HSP90AB1 (Heat shock protein HSP 90-beta) in Equus caballus

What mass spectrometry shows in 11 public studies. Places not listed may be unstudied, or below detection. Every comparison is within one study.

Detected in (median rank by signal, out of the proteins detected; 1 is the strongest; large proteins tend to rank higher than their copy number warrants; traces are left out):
- conceptus | no. 2 of 730 (1 study)
- common digital extensor tendon | no. 97 of 3800 (1 study)
- superficial digital flexor tendon | no. 110 of 4600 (1 study)
- endometrium | no. 77 of 2000 (1 study)
- deep digital flexor tendon | no. 120 of 3900 (1 study)
- yolk sac fluid | no. 49 of 660 (1 study)
- myofibroblasts | no. 120 of 3200 (1 study)
- uterine fluid | no. 56 of 360 (1 study)
- articular cartilage | no. 210 of 3000 (1 study)
- right atrium | no. 330 of 3900 (2 studies, 320 to 330)
- right ventricle | no. 380 of 4600 (1 study)
- left ventricle | no. 360 of 3600 (2 studies, 360 to 370)
- left atrium | no. 360 of 3100 (3 studies, 260 to 720)
- dental pulp | no. 310 of 880 (1 study)

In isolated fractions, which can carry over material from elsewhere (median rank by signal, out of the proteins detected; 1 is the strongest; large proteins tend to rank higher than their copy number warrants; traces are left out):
- superficial digital flexor tendon, interfascicular matrix | no. 46 of 370 (1 study)
- superficial digital flexor tendon, fascicles | no. 51 of 230 (1 study)
- co-culture, culture medium | no. 91 of 600 (1 study)
- myofibroblasts, culture medium | no. 98 of 610 (1 study)
- endometrial mesenchymal stem cells, culture medium | no. 61 of 230 (1 study)